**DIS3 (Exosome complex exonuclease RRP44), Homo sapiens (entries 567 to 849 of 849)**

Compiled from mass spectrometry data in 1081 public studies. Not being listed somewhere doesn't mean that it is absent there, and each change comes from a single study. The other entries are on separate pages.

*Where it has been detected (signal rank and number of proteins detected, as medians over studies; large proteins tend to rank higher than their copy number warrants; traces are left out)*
pancreatic islets  no. 2800 of 5800 (2 studies, 2000 to 3500)
iPSC-derived cardioids  no. 2500 of 4600 (1 study)
CD4+ CAR-T cells  no. 2600 of 5100 (1 study)
liver  no. 2600 of 5100 (7 studies, 1900 to 3600)
HK-2 cells  no. 2500 of 4600 (2 studies, 2000 to 3000)
pancreas  no. 2900 of 6200 (3 studies, 2500 to 4000)
thymus  no. 2000 of 3100 (1 study)
oral squamous cell carcinoma  no. 2500 of 4600 (1 study)
pelvis  no. 2700 of 5400 (1 study)
H1792 cells  no. 2000 of 2900 (1 study)
breast  no. 3000 of 6600 (2 studies, 1400 to 4700)
synovial fibroblasts  no. 2900 of 6000 (1 study)
OMM2.3 cells  no. 2100 of 3300 (1 study)
germinal vesicle oocytes  no. 2900 of 6000 (1 study)
intermediate monocytes  no. 2400 of 4100 (1 study)
HGEK-16 gingival keratinocytes  no. 2100 of 3100 (1 study)
mature monocyte-derived dendritic cells (Homo sapiens with human herpesvirus 1)  no. 2300 of 3800 (1 study)
JSQ-3 cells  no. 2200 of 3300 (1 study)
SK-N-BE(2)-C cells  no. 2600 of 4700 (1 study)
cardiac microtissue  no. 2200 of 3300 (1 study)
ABC-1 cells  no. 2200 of 3300 (1 study)
IMR-90 cells  no. 3300 of 7500 (1 study)
microglia  no. 3300 of 7200 (1 study)
endometrium  no. 2400 of 4000 (1 study)
monocyte-derived mature dendritic cells  no. 2400 of 3900 (1 study)
vertebra  no. 2900 of 5700 (1 study)
cultured adipocytes  no. 3000 of 6000 (1 study)
LNCaP AI cells  no. 3200 of 6700 (1 study)
nasal mucosa  no. 2500 of 4000 (1 study)
Purkinje cells  no. 2300 of 3400 (1 study)
diffuse intrinsic pontine glioma cells  no. 2300 of 3300 (1 study)
OE33 cells  no. 2900 of 5500 (1 study)
DU145 cells  no. 3100 of 6200 (2 studies, 2500 to 3700)
dentate gyrus  no. 2800 of 4900 (1 study)
VCaP cells  no. 3100 of 6300 (2 studies, 2700 to 3600)
neutrophils  no. 2800 of 5000 (1 study)
skin organoid epidermis  no. 3400 of 7100 (1 study)
LOUCY cells  no. 2400 of 3600 (1 study)
EBC-1 cells  no. 3400 of 7100 (1 study)
aortic smooth muscle cells  no. 2900 of 5300 (1 study)
PEO1 cells  no. 3200 of 6300 (1 study)
SeAx cells  no. 2400 of 3500 (1 study)
monocyte-derived mature dendritic cells (Homo sapiens with Human alphaherpesvirus 1)  no. 2500 of 3900 (1 study)
exocrine pancreas  no. 3100 of 5800 (2 studies, 2900 to 3300)
stem cell-derived islets  no. 2800 of 4700 (1 study)
NIH:OVCAR-3 cells  no. 2900 of 4900 (1 study)
stratum corneum  no. 2400 of 3500 (1 study)
skull  no. 2700 of 4200 (2 studies, 2200 to 3200)
choroid plexus organoids  no. 3300 of 6300 (1 study)
bone marrow mesenchymal stromal cells  no. 3200 of 5800 (1 study)
transplanted colon organoids  no. 2900 of 4700 (1 study)
adrenal gland  no. 3500 of 6900 (2 studies, 3200 to 3800)
kidney  no. 3100 of 5200 (2 studies, 2100 to 4000)
macrophages  no. 2700 of 3900 (1 study)
monocyte-derived mature dendritic cells (Homo sapiens with Human alphaherpesvirus 2)  no. 2700 of 3900 (1 study)
jejunal enteroids  no. 3600 of 6700 (1 study)
brain  no. 3500 of 6300 (1 study)
LNCaP cells  no. 3500 of 6300 (5 studies, 1300 to 3600)
stem cell-derived cardiomyocyte aggregates  no. 2800 of 4000 (1 study)
LGG275 astrocytoma cells  no. 3200 of 5300 (1 study)
induced hepatocytes  no. 3400 of 5900 (1 study)
prefrontal cortex  no. 4100 of 8500 (1 study)
monocyte-derived macrophages  no. 3500 of 5800 (4 studies, 3100 to 3600)
OV231 cells  no. 3800 of 7200 (1 study)
iPSC-derived midbrain dopaminergic neurons  no. 3800 of 6800 (2 studies, 3700 to 3900)
proximal tubular epithelial cells  no. 3700 of 6400 (1 study)
bronchoalveolar lavage fluid  no. 3100 of 4600 (1 study)
OVSAHO cells  no. 3300 of 5000 (1 study)
valve interstitial cells  no. 4000 of 7600 (1 study)
liver spheroids  no. 3600 of 5900 (1 study)
anterior lens capsule  no. 3500 of 5500 (1 study)
OPM-2 cells  no. 4200 of 8100 (1 study)
white matter  no. 4000 of 6900 (1 study)
hepatocytes  no. 3500 of 5100 (1 study)
colon goblet cells  no. 4100 of 6800 (1 study)
myocardium  no. 4100 of 6000 (1 study)
jejunal enterocytes  no. 4200 of 6200 (1 study)
hippocampal graft (Homo sapiens with Mus musculus)  no. 5200 of 7600 (1 study)
mammary xenograft tumor (Homo sapiens with Mus musculus)  no. 5500 of 8300 (1 study)

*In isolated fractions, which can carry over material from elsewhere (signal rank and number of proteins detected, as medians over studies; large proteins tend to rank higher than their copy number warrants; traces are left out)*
HEK293T cells, FUS droplets  no. 170 of 2400 (1 study)
fibroblasts, nucleus (Homo sapiens with Murine respirovirus)  no. 290 of 6600 (1 study)
fibroblasts, nucleus  no. 300 of 6600 (1 study)
HEK293F cells, nucleus  no. 480 of 5100 (1 study)
RPE1 cells, chromatin  no. 460 of 4600 (1 study)
HEK293 cells, cytosol  no. 480 of 3500 (1 study)
HEK293T cells, SEC61b-positive ER membrane vesicles  no. 340 of 1700 (1 study)
Huh7 cells, nucleus  no. 560 of 4200 (1 study)
HEK293 cells, nucleoplasm  no. 560 of 3700 (2 studies, 500 to 620)
HEK293T cells, extracellular vesicles  no. 420 of 2100 (2 studies, 420 to 430)
OE21 cells, culture medium  no. 330 of 1200 (1 study)
HEK293T cells, microsomes  no. 760 of 6400 (1 study)
SU-DHL-5 cells, chromatin  no. 560 of 3400 (1 study)
KBM-7 cells, chromatin  no. 550 of 3200 (1 study)
K562 cells, NP-40-soluble fraction  no. 770 of 5400 (1 study)
HEK293F cells, cytoplasm  no. 810 of 5700 (1 study)
T128 cells, cell surface  no. 560 of 2800 (1 study)
Huh7 cells, cytoplasm  no. 830 of 5700 (1 study)
AMO-1 cells, cell surface  no. 560 of 2600 (1 study)
HEK293 cells, soluble fraction  no. 740 of 4300 (1 study)
Jurkat cells, nucleus  no. 500 of 1900 (1 study)
OMM2.5 cells, extracellular vesicles  no. 460 of 1600 (1 study)
BEAS-2B cells, nucleus  no. 710 of 3600 (1 study)
AC16 cells, extracellular vesicles  no. 540 of 2000 (1 study)
HEK293 cells, chromatin  no. 840 of 4500 (1 study)
HCT116 cells, nucleus  no. 750 of 3500 (3 studies, 190 to 860)
HCT116 cells, cytoplasm  no. 700 of 3000 (2 studies, 690 to 720)
HEK293 cells, polysome fractions 9-10  no. 730 of 2900 (1 study)
H1299 cells, nuclear inclusions  no. 820 of 3300 (1 study)
naive pluripotent stem cells, chromatin  no. 1100 of 5600 (1 study)
pancreatic cancer cell lines, culture medium  no. 980 of 4100 (1 study)
PC-3 cells, membranes  no. 1100 of 4600 (1 study)
colorectal cancer cell lines, culture medium  no. 1100 of 4100 (1 study)
fibroblasts, cytosol  no. 1300 of 6100 (1 study)
fibroblasts, cytosol (Homo sapiens with Murine respirovirus)  no. 1300 of 5900 (1 study)
cancer-associated fibroblasts, culture medium  no. 1200 of 4100 (1 study)
MDA-MB-231 cells, nucleus  no. 1300 of 4600 (1 study)
Jurkat cells, extracellular vesicles  no. 1400 of 4600 (1 study)
angular gyrus, sarkosyl-insoluble fraction  no. 1800 of 7500 (1 study)
fibroblasts, organelles  no. 1800 of 6700 (1 study)
IMR-90 cells, insoluble fraction  no. 1900 of 7300 (1 study)
LS1034 cells, culture medium  no. 1700 of 5700 (1 study)
fibroblasts, organelles (Homo sapiens with Murine respirovirus)  no. 1900 of 6700 (1 study)
engineered vascular tissue, ECM-enriched extract (guanidine)  no. 2100 of 7800 (1 study)

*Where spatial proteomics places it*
nucleus  U2OS cells, NCI-H1568 cells, NCI-H1975 cells, NCI-H2009 cells, Flp-In 293 cells, THP-1 cells, iNeurons, CFBE41o- cells

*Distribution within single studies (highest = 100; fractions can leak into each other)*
liver sinusoidal endothelial cells 100, hepatic stellate cells 36, Kupffer cells 27, hepatocytes 18
RKO cells 100, HT-29 cells 67, induced pluripotent stem cells 48
EBV B lymphoblastoid cells cell surface 100, KOPN-8 cells cell surface 91, BEL-1 cells cell surface 63, RS4;11 cells cell surface 46, down to SEM cells cell surface 17
U-937 cells 100, MOLM-13 cells 80, HL-60 cells 79, PL-21 cells 72, down to KG-1a cells 35
A375 cells 100, G-361 cells 46, RPMI-7951 cells 43, SK-MEL-3 cells 42, down to SH-4 cells 27
MN-60 cells 100, TANOUE cells 98, COG-LL-356h cells 63, CCRF-SB cells 63, down to RPMI-8402 cells 35
SU.86.86 cells 100, KYSE-270 cells 79, TT cells 33, COR-L24 cells 29
HEK293T cells 100, SK-N-AS cells 51, Jurkat cells 36, CAL-33 cells 28
HEK293T cells 100, HCT116 cells 48, RPE1 cells 31, U2OS cells 31
Huh7 cells 100, PLC/PRF/5 cells 97, SNU-182 cells 92, PH5CH hepatocytes 85, down to Hep3B cells 24
SK-MEL-147 cells 100, SK-MEL-2 cells 64, BLM cells 63, A431 cells 58, down to MCF7 cells 29
SW1990 cells 100, MIA PaCa-2 cells 74, HPAC cells 60, PANC-1 cells 50, down to AsPC-1 cells 38
RKO cells 100, HepG2 cells 70, HEK293 cells 68, K562 cells 60, down to GAMG cells 22
Huh7 cells 100, PLC/PRF/5 cells 97, PH5CM-LTb1 cells 96, PH5CH-LTm cells 92, down to Hep3B cells 24
GIN28 cells membranes 100, GIN8 cells membranes 88, astrocytes membranes 78, GIN31 cells membranes 40
IGROV1 cells 100, A2780 cells 98, ES-2 cells 92, KURAMOCHI cells 90, down to OVSAHO cells 37
NOMO-1 cells 100, MOLM-16 cells 61, K562 cells 50
fractions of HEK293T cells: whole 100, microsomes 68, REEP5-positive ER membrane vesicles 57
fractions of MDA-MB-231 cells: small extracellular vesicles 100, blebbisomes 32, large extracellular vesicles 31, motile vesicles 23

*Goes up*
formalin-fixed paraffin-embedded tissue from colorectal cancer patients; primary colorectal cancer tumour vs normal colon tissue: 1.7-fold (n=16)
colon tissue from colorectal cancer patients; colorectal cancer tumor vs adjacent normal tissue: 1.6-fold (n=45)
colorectal adenocarcinoma tissue of colorectal cancer patients vs colonic mucosa of colorectal cancer patients; colorectal adenocarcinoma vs matched benign colonic mucosa: 4.1-fold (n=15)
patient-derived GNS166 glioma stem cells cultured as adherent neural stem cell cultures; 5 µM FRB44 vs untreated: 1.6-fold (n=4)
patient-derived GNS166 glioma stem cells cultured as adherent neural stem cell cultures; 5 µM FRB56 vs untreated: 1.7-fold (n=4)
crude chromatin fraction of human HEK293 cells; heat shock vs control: 3.5-fold (n=3)
crude chromatin fraction of human HEK293 cells; heat shock followed by recovery vs control: 2.6-fold (n=3)
human HEK293T cells; MG132 vs DMSO in cysteine-free medium: 1.8-fold (n=4)
hepatic progenitor cells (day 9 of differentiation) derived from human embryonic stem cells; HNF4A DNA-binding domain deletion vs wild type, at day 9: 3.2-fold (n=4)
immature hepatocytes (day 16 of differentiation) derived from human embryonic stem cells; HNF4A DNA-binding domain deletion vs wild type, at day 16: quantified only in Day 16 DBD mutant (n=4)
H9 human embryonic stem cells differentiating into induced neurons by NGN2 induction; day 1 vs day 0 of neuronal differentiation: 1.4-fold (n=2)
H9 human embryonic stem cells differentiating into induced neurons by NGN2 induction; day 4 vs day 0 of neuronal differentiation: 1.4-fold (n=2)
H9 human embryonic stem cells differentiating into induced neurons by NGN2 induction; day 6 vs day 0 of neuronal differentiation: 1.4-fold (n=2)
H9 human embryonic stem cells differentiating into induced neurons by NGN2 induction; day 12 vs day 0 of neuronal differentiation: 1.4-fold (n=2)
human induced pluripotent stem cells 201B7 vs human dermal fibroblasts HDF1388 in culture; iPSC 201B7 vs parental dermal fibroblasts: 1.7-fold (n=3)
small extracellular vesicles from the supernatant of human iPSC-derived astrocytes; JC polyomavirus infection (day 14) vs mock infection: quantified only in JCPyV D14 (n=4)
small extracellular vesicles from the supernatant of human iPSC-derived astrocytes; JC polyomavirus infection (day 21) vs mock infection: quantified only in JCPyV D21 (n=4)
small extracellular vesicles from the supernatant of human iPSC-derived astrocytes; JC polyomavirus infection (day 28) vs mock infection: quantified only in JCPyV D28 (n=4)
human Ff-I01 iPSCs differentiated into hepatocyte-like cells in 2D culture; day 4 of differentiation vs day 0 iPSCs: 1.7-fold (n=2)
human K029A melanoma cells; chronic BRAF-inhibitor resistant vs parental, both DMSO-treated: 1.8-fold (n=3)
human K562 chronic myeloid leukemia cells and their imatinib-resistant derivative ImR; imatinib-resistant ImR vs parental K562, both drug-free: 1.3-fold (n=4)
culture medium of human kidney PDGFRβ+ mesenchymal cells; TGF-β1 (48 h) vs untreated: 1.4-fold (n=3)
liver tissue from patients with hepatocellular carcinoma; hepatocellular carcinoma tumor vs adjacent non-tumor tissue: 3.2-fold (n=124)
liver tissue of patients with metastatic colorectal cancer vs colon tissue of patients with metastatic colorectal cancer; liver metastasis vs normal adjacent colon mucosa: 2.8-fold (n=4)
formalin-fixed paraffin-embedded liver tissue from patients with hepatocellular carcinoma; lymphocyte-rich hepatocellular carcinoma vs adjacent normal tissue: 1.8-fold (n=13)
human PaTu-8902 pancreatic cancer cells; 5 uM brequinar (7 days) vs DMSO: 2.8-fold (n=3)
human induced pluripotent stem cell-derived retinal pigment epithelium monolayers; 12 h after enzymatic dissociation vs undissociated monolayer: 1.3-fold (n=3)
human induced pluripotent stem cell-derived retinal pigment epithelium monolayers; 48 h after enzymatic dissociation vs undissociated monolayer: 1.4-fold (n=3)
human SW620 colorectal adenocarcinoma cells; Pladienolide B (1.5 nM, 48 h) vs untreated: 1.3-fold (n=3)
human U-2 OS osteosarcoma cells; CPSF6 knockdown vs non-silencing control, both at 39 °C: 1.7-fold (n=4)

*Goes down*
human 1BR3-hTERT immortalized fibroblasts; 6 Gy irradiation (48 h) vs untreated, in PBRM1 knockout cells: 1.3-fold (n=2)
human 22Rv1 prostate cancer cells expressing CRISPRi; PTGES3 CRISPRi knockdown vs control sgRNA: 1.6-fold (n=3)
human cerebral organoids derived from stem cells; day 43 vs day 0 of differentiation: 1.4-fold (n=4)
human cerebral organoids derived from stem cells; day 70 vs day 0 of differentiation: 1.3-fold (n=4)
human cerebral organoids derived from stem cells; day 120 vs day 0 of differentiation: 1.3-fold (n=4)
10-week cortical organoids differentiated from human induced pluripotent stem cells vs human induced pluripotent stem cells (UCLiOO017-A-1 line); cortical organoids (IDMA medium) vs undifferentiated iPSCs: 1.6-fold (n=3)
10-week cortical organoids differentiated from human induced pluripotent stem cells vs human induced pluripotent stem cells (UCLiOO017-A-1 line); cortical organoids (BrainPhys medium) vs undifferentiated iPSCs: 1.6-fold (n=3)
cultured human cells; STM METTL3 inhibitor vs DMSO: 1.5-fold (n=4)
human neocortex-derived neuroepithelial stem cell cultures; 30 days of differentiation vs undifferentiated stem cells: 1.5-fold (n=3)
human neocortex-derived neuroepithelial stem cell cultures; 60 days of differentiation vs undifferentiated stem cells: 1.9-fold (n=3)
human neocortex-derived neuroepithelial stem cell cultures; 90 days of differentiation vs undifferentiated stem cells: 2-fold (n=3)
human neocortex-derived neuroepithelial stem cell cultures; 120 days of differentiation vs undifferentiated stem cells: 2.1-fold (n=2)
conditioned medium of human DiFi colorectal cancer cells; 3D bioreactor vs 2D plate culture, exomeres: quantified only in Exomere 2D (n=3)
human HAP1 cells; NAA35 knockout vs wild type: 4.7-fold (n=4)
human HCT116 colorectal cancer cells; CSC-enriched spheroids in serum-free 3D culture vs adherent parental cells in serum-containing medium: 3.1-fold (n=3)
human HEK293T cells; chronic heat stress 39 °C for 4 days vs 37 °C, wild type: 1.6-fold (n=3)
human HEK293T cells; chronic heat stress 39 °C for 4 days vs 37 °C, Hsp90β knockout: 1.6-fold (n=3)
human induced pluripotent stem cells undergoing hepatogenic differentiation; day 12 of hepatogenic differentiation vs day 0 undifferentiated: 1.9-fold (n=4)
human induced pluripotent stem cells undergoing hepatogenic differentiation; day 12 of HC3X differentiation vs day 0 undifferentiated: 1.9-fold (n=4)
human induced pluripotent stem cells undergoing hepatogenic differentiation; day 20 of HC3X differentiation vs day 0 undifferentiated: 2.4-fold (n=4)
human HL-60 acute myeloid leukemia cells; venetoclax-azacitidine resistant subline vs parental: 1.8-fold (n=4)
human HMC3 microglial cells; narciclasine (24 h) vs DMSO: 1.7-fold (n=3)
human hTERT RPE-1 retinal pigment epithelial cells; ionizing radiation-induced senescence vs proliferating cells: 2.1-fold (n=4)
induced hepatocytes differentiated from human iPSCs in culture vs human induced pluripotent stem cells; induced hepatocytes vs iPSCs, both control: 1.8-fold (n=5)
human hiPSC-derived Ngn2-induced neurons vs human hiPSCs; Ngn2-induced neurons (18 days) vs hiPSCs: 3-fold (n=2)
human iPSC-derived NGN2-induced glial-free excitatory neurons (igNeurons) differentiated from iPSCs; 9 days of differentiation vs undifferentiated iPSCs: 2.6-fold (n=3)
human iPSC-derived NGN2-induced glial-free excitatory neurons (igNeurons) differentiated from iPSCs; day 40 neurons vs undifferentiated iPSCs: 4.9-fold (n=3)
human iPSC-derived cardiomyocytes; day 60 vs day 5 of maturation, wild type: 4.9-fold (n=3)
human iPSC-derived cardiomyocytes; day 60 vs day 5 of maturation, cTnC D65A mutant: 3.4-fold (n=3)
human KOLF2.1J iPSCs differentiated into neurons in culture; day 21 of neuronal differentiation vs undifferentiated iPSCs: 1.8-fold (n=5)
human KOLF2.1J iPSCs differentiated into neurons in culture; day 28 of neuronal differentiation vs undifferentiated iPSCs: 2.1-fold (n=5)
human Ff-I01 iPSCs differentiated into hepatocyte-like cells in 2D culture; day 13 of differentiation vs day 0 iPSCs: 1.7-fold (n=3)
human Ff-I01 iPSCs differentiated into hepatocyte-like cells in 2D culture; day 17 of differentiation vs day 0 iPSCs: 2.3-fold (n=2)
human Ff-I01 iPSCs differentiated into hepatocyte-like cells in 2D culture; day 21 of differentiation vs day 0 iPSCs: 1.6-fold (n=3)
NP-40-soluble proteins of human K562 cells; heat shock (0 h recovery) vs mock shock: 1.4-fold (n=3)
NP-40-soluble proteins of human K562 cells; heat shock (1 h recovery) vs mock shock: 1.3-fold (n=3)
NP-40-soluble proteins of human K562 cells; heat shock (2 h recovery) vs mock shock: 1.3-fold (n=3)
immortalized human KM155C25 skeletal muscle satellite cells; differentiation day 4 (96 h) vs proliferating myoblasts (day -1): 1.3-fold (n=3)
human LNCaP prostate cancer cells vs human RWPE-1 benign prostate epithelial cells; LNCaP prostate cancer cells vs benign RWPE-1 cells, both in MEM: 2.5-fold (n=3)
human MDA-MB-231 breast cancer cells; palbociclib (7 days) vs DMSO, in serum-containing medium: 1.8-fold (n=2)
human MDA-MB-231 breast cancer cells; palbociclib (7 days) vs DMSO, serum-free medium for the last 24 h: 1.6-fold (n=3)
human MDA-MB-231 triple-negative breast cancer cells; radioresistant vs parental (radiosensitive): 2-fold (n=3)
human MDA-MB-435 cells; CPYPP (10 µM, 24 h) vs untreated: 2.9-fold (n=2)
human OCI-Ly18 diffuse large B cell lymphoma cells; DOT1L inhibitor plus EZH2 inhibitor vs DMSO: 1.5-fold (n=4)
human PC3 prostate cancer cells vs human RWPE-1 benign prostate epithelial cells; PC3 prostate cancer cells vs benign RWPE-1 cells, both in MEM: 1.6-fold (n=3)
human ReNcell neural stem cells differentiated into neurons; day 8 vs day 0 of neuronal induction, 2D culture: 1.5-fold (n=2)
human ReNcell neural stem cells differentiated into neurons; day 18 vs day 0 of neuronal induction, 2D culture: 1.7-fold (n=2)
human SH-SY5Y neuroblastoma cells; differentiated vs undifferentiated, wild type: 1.5-fold (n=3)
culture supernatant of human THP-1 cells; TNF plus cycloheximide (24 h) vs before treatment: 2.6-fold (n=4)
human WI-38 fibroblast cells; aging vs control: 2.2-fold

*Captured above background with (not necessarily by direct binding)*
streptavidin pull-downs of biotinylated proteins from cultured human epithelial cells expressing BioID2 constructs; BioID2-CRBN pull-down vs control: 3.2-fold (n=5)
streptavidin pull-downs of biotinylated proteins from fixed human cultured cells; 45S rRNA FISH+ labeling vs control: 3.2-fold (n=3)
tagged-bait pull-downs from human Flp-In T-REx 293 cells; ADAR1 p150 EAA mutant bait vs GFP control bait, no interferon: 2-fold (n=3)
streptavidin pull-downs from human HCT116 cells; RPN11-tag pull-down vs untagged wild-type control, both crosslinked: 11-fold (n=2)
nascent DNA iPOND pull-downs from human HCT116 cells; EdU-biotin nascent DNA pull-down vs no biotin-azide control: quantified only in untreated (n=3)
immunoprecipitates from human HEK293 cells expressing mouse FAME; FAME immunoprecipitation vs negative control immunoprecipitation: 2.1-fold (n=6)
streptavidin pull-downs of biotinylated proteins from human HEK293 Flp-In T-REx cells; BioID2-RPA1 pull-down vs parental cells without bait, untreated: quantified only in RPA1 untreated (n=3)
streptavidin pull-downs of biotinylated proteins from human HEK293 Flp-In T-REx cells; BioID2-RPA3 pull-down vs parental cells without bait, untreated: quantified only in RPA3 untreated (n=3)
anti-HA immunoprecipitates from human HEK293 Flp-In T-REx FAM136A knockout cells grown on glucose; HA-CCDC127 pull-down vs mock, both in FAM136A knockout cells: quantified only in HA-CCDC127 (n=4)
anti-FLAG pull-downs from human HEK293T cells; FLAG-SCRIB pull-down vs control pull-down: 27-fold (n=9)
immunoprecipitates from RIPK2-knockout human HEK293T cells transfected with RIPK2 constructs; anti-FLAG pull-down of 3xFLAG-RIPK2 vs IgG control pull-down: quantified only in RIPK2-FLAG (n=4)
immunoprecipitates from RIPK2-knockout human HEK293T cells transfected with RIPK2 constructs; anti-FLAG pull-down of cytoplasmic (NES) 3xFLAG-RIPK2 vs IgG control pull-down: quantified only in NES RIPK2-FLAG (n=4)
anti-GFP chromatin pull-downs from human HEK293T cells with doxycycline-induced GFP-tagged protein; ZBTB11-GFP pull-down vs GFP alone: quantified only in ZBTB11-GFP (n=2)
anti-GFP chromatin pull-downs from human HEK293T cells with doxycycline-induced GFP-tagged protein; ZBTB7A-GFP pull-down vs GFP alone: quantified only in ZBTB7A-GFP (n=2)
streptavidin-bead pull-downs from human HEK293T cell lysate; nucleosome pull-down vs empty beads: 15-fold (n=3)
streptavidin-bead pull-downs from human HEK293T cell lysate; chromatosome (unmodified H1.2) pull-down vs empty beads: 10-fold (n=3)
anti-HA pull-downs from human HEK293T cells; HA-NS1 (F103/M106, G184) pull-down vs untransfected control: 7-fold (n=4)
anti-HA pull-downs from human HEK293T cells; full-length HA-NS1 (PR8, S103/I106, G184) pull-down vs untransfected control: 3.2-fold (n=4)
anti-GFP pull-downs from human HEK293T cells transfected with GFP constructs; BBS6-GFP pull-down vs GFP alone: quantified only in BBS6 bait (n=4)
immunoprecipitates from human Kasumi-1 acute myeloid leukemia cells; anti-USP15 IP vs IgG IP, both after mitomycin C: quantified only in USP15 IP, MMC (n=4)
BAR pull-downs from human MCF7 cells; ERα BAR vs no-primary-antibody control: 5.8-fold (n=3)
RIME pull-downs from human MCF-7 cells; TRIM24 pull-down vs IgG: quantified only in MCF-7 TRIM24 (n=4)
streptavidin pull-downs of biotinylated proteins from human MRC-5/hTERT lung fibroblasts expressing TurboID fusions; STAT1-TurboID vs TurboID-GFP, both with IFN-α2 for 20 min: quantified only in STAT1 20 min (n=3)
RIME pull-downs from human OCI-Ly7 lymphoma cells; anti-PCGF6 pull-down vs rabbit IgG, DMSO-treated cells: 2.5-fold (n=4)
streptavidin pull-downs from human U2OS Flp-In T-REx cells expressing TurboID fusions, induced with tetracycline for 24 h; TurboID-TAp53β pull-down vs TurboID alone: 12-fold (n=3)
streptavidin pull-downs from human U2OS Flp-In T-REx cells expressing TurboID fusions, induced with tetracycline for 24 h; TurboID-TAp53γ pull-down vs TurboID alone: 2-fold (n=3)
streptavidin pull-downs from human U2OS Flp-In T-REx cells expressing TurboID fusions, induced with tetracycline for 24 h; TurboID-Δ133p53α pull-down vs TurboID alone: 4.3-fold (n=3)
streptavidin pull-downs from human U2OS Flp-In T-REx cells expressing TurboID fusions, induced with tetracycline for 24 h; TurboID-Δ133p53β pull-down vs TurboID alone: 2.5-fold (n=3)
streptavidin pull-downs from human U2OS Flp-In T-REx cells expressing TurboID fusions, induced with tetracycline for 24 h; TurboID-Δ40p53α pull-down vs TurboID alone: 9.6-fold (n=3)

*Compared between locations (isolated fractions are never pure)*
Homo sapiens A549 cells; late vs early endosomes, infected without amphotericin B: 1.7-fold lower (n=3)
conditioned medium of human DiFi colorectal cancer cells; exomeres vs extracellular vesicle pellet, 2D culture: 3.1-fold lower (n=3)
conditioned medium of human DiFi colorectal cancer cells; supermeres vs extracellular vesicle pellet, 2D culture: 26-fold lower (n=3)
Homo sapiens; fibroblasts vs iPSCs: 1.7-fold lower (n=3)
Homo sapiens; foreskin fibroblasts vs H9 embryonic stem cells: 1.4-fold lower (n=3)
Homo sapiens HEK293F cells; nuclear fraction vs cytoplasmic fraction: 2.1-fold higher (n=4)
human HEK293T cells expressing cleavable epitope-tagged REEP5; microsomes vs cell lysate: 1.5-fold lower (n=3)
human HEK293T cells expressing cleavable epitope-tagged SEC61b; microsomes vs cell lysate: 1.4-fold lower (n=3)
Homo sapiens; HLE cells vs PH5CH hepatocytes: 2.1-fold lower (n=3)
Homo sapiens; HT-29 cells vs iPSCs: 1.4-fold higher (n=3)
Homo sapiens; Huh-7 Lunet hepatoma cells vs HEK293 cells: 5.1-fold lower (n=4)
Homo sapiens; hiPS cells vs HEK293 cells, both carrying inducible KRAB-dCas9: 1.8-fold lower (n=3)
Homo sapiens iPSC-derived cortical neurons; neurites vs somata, wild-type ZNF804A: 1.6-fold lower (n=5)
Homo sapiens; KURAMOCHI vs OVSAHO cells: 2.4-fold higher (n=6)
Homo sapiens; KURAMOCHI vs NIHOVCAR3 cells: 1.7-fold higher (n=6)
sorted cells of the IDH1-mutant astrocytoma-derived line LGG275 after growth factor withdrawal; CD44-negative GLAST-negative oligodendrocyte-like cells vs CD44-positive GLAST-positive astrocyte-like cells: 2-fold higher (n=3)
Homo sapiens; liver sinusoidal endothelial cells vs hepatocytes: 4.9-fold higher (n=3)
extracellular vesicles from human MDA-MB-231 breast cancer cells; MoVes vs small EVs: 4.2-fold lower (n=3)
Homo sapiens; RKO cells vs iPSCs: 2.1-fold higher (n=3)
Homo sapiens cell surface; RS4;11 B-ALL cells vs EBV B lymphoblastoid cells: 2.3-fold lower (n=3)
Homo sapiens; SCC-25 cells vs HSC-6 cells: 3.3-fold higher (n=3)
human SW620 colorectal cancer cells; small extracellular vesicles vs cell lysate: 2.6-fold lower (n=3)
human SW620 colorectal cancer cells; small membrane-bound remnants vs cell lysate: 3-fold lower (n=3)

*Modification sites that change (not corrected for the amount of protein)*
K18 acetylation (Q9Y2L1): human HAP1 cells; MS-275 (3 µM, 24 h) vs untreated: 1.5-fold higher (n=3)
S215 phosphorylation (Q9Y2L1): human liver cancer cells; PIM3 overexpression vs control: 1.8-fold lower (n=3)
S634 phosphorylation (Q9Y2L1): human MIA PaCa-2 cells; 10% serum (10 min) vs untreated: 44-fold higher (n=4)
S634 phosphorylation (Q9Y2L1): human retinal pigment epithelial cells; USP7 inhibitor (2 h) vs untreated: 1.5-fold higher (n=3)
S634 phosphorylation (Q9Y2L1): human retinal pigment epithelial cells; USP7 inhibitor (4 h) vs untreated: 2.9-fold higher (n=2)
S730 phosphorylation (Q9Y2L1): human ML-1 cells; 10% serum (10 min) vs untreated: 2.8-fold lower (n=4)
S730 phosphorylation (Q9Y2L1): human retinal pigment epithelial cells; USP7 inhibitor (2 h) vs untreated: 1.4-fold higher (n=3)
S730 phosphorylation (Q9Y2L1): human retinal pigment epithelial cells; USP7 inhibitor (4 h) vs untreated: 1.8-fold higher (n=2)